## NP_001186292.1 (calcium-binding mitochondrial carrier protein SCaMC-1) in Sus scrofa

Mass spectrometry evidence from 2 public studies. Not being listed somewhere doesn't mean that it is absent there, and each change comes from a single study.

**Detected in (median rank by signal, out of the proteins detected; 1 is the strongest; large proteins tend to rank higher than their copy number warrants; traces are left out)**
muscle satellite cells [no. 760 of 2700 (1 study)]
skeletal muscle [no. 1000 of 2100 (1 study)]
skeletal muscle (thigh) [no. 1100 of 1700 (1 study)]